## fj64g01 (LSM7 homolog, U6 small nuclear RNA and mRNA degradation-associated), Danio rerio

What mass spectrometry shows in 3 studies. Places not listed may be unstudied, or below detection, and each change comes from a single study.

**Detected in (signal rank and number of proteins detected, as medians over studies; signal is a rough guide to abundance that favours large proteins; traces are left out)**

embryo: no. 1600 of 7700 (1 study)
liver: no. 2100 of 5200 (1 study)
larva: no. 2800 of 6000 (1 study)